## Escherichia coli mnmA – tRNA-specific 2-thiouridylase MnmA

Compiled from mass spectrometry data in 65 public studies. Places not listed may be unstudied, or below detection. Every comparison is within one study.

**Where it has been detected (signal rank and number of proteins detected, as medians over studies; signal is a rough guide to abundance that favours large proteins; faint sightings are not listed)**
• cultured cells (Escherichia coli with Piromyces finnis) [#340 of 1600 (1 study)]
• cultured cells (Escherichia coli with Escherichia virus T7) [#620 of 2700 (1 study)]
• cultured cells [#690 of 1800 (55 studies, middle half 530 to 810)]
• biofilm [#740 of 2100 (2 studies, 720 to 770)]
• cultured cells (Escherichia coli with Escherichia phage hildybeyeler) [#910 of 2400 (1 study)]
• cultured cells (Escherichia coli with Eggerthella lenta) [#800 of 1300 (1 study)]
• adhered cells [#720 of 1000 (1 study)]

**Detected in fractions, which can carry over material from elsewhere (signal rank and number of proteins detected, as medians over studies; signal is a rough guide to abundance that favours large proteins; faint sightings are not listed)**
• cultured cells, OOPS interphase [#270 of 1100 (1 study)]
• culture medium (Escherichia phage lambda with Escherichia coli) [#390 of 1500 (1 study)]

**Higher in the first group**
• 90 min outgrowth vs stationary phase (0 min) — Escherichia coli K-12 cells growing in LB — 2.4-fold (n=2)
• nitroxoline-resistant mutant M10 vs wild type — Escherichia coli ATCC 25922 grown to early stationary phase in Mueller-Hinton broth — 1.6-fold (n=4)
• recA deletion vs wild type, both treated with ciprofloxacin — Escherichia coli clinical isolate FI14 cultures in LB medium — 1.6-fold (n=6)
• tusA deletion vs wild type — Escherichia coli BW25113 cells grown anaerobically in LB with nitrate — 2-fold (n=3)
• corramycin (0.125x MIC) vs DMSO — Escherichia coli ATCC 25922 cells grown in LB to early stationary phase — 1.7-fold (n=4)
• Resc4 expression vs natural metC expression — soluble fraction of E. coli delta metC cells grown in minimal medium to stationary phase — 1.6-fold (n=3)
• EPEC-1 TirAA infection (2 h) vs uninfected — human SNU-C5 colorectal cancer cells — 32-fold (n=2)

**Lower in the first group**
• sdsR deletion vs wild type — Escherichia coli K-12 MG1655 cells grown in Gutnick minimal medium and nitrogen-starved for 24 h — 1.3-fold (n=3)
• mnmA deletion vs wild type — Escherichia coli BW25113 cells grown anaerobically in LB with nitrate — quantified only in wild type (n=3)
• evolved K4Me2 vs K4e parental strain, during mevalonate production — engineered formatotrophic Escherichia coli K4 strains carrying the mevalonate pathway plasmid — 2-fold (n=4)

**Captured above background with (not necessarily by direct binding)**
• PL6 probe enrichment vs DMSO — probe-labelled proteins enriched from live Escherichia coli K12 ΔpdxJ cells — 2.4-fold (n=3)
• RpoC-3xFLAG pull-down vs no-FLAG control pull-down — anti-FLAG pull-downs from formaldehyde-crosslinked Escherichia coli MG1655 cultures — 6-fold (n=3)